Drosophila melanogaster Cpes, Ceramide phosphoethanolamine synthase [O77475]

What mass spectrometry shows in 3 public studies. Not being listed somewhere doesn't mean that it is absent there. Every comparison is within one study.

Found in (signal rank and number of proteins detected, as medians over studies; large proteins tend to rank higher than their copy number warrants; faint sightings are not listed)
prepupa; #3500 of 6900 (1 study)

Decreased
P. entomophila infection (16 h) vs uninfected, in dissected guts of adult female Drosophila melanogaster: 2.9-fold (n=5)
Fl(2)d knockdown vs lacZ control knockdown, in Drosophila S2R+ cells: 1.5-fold (n=4)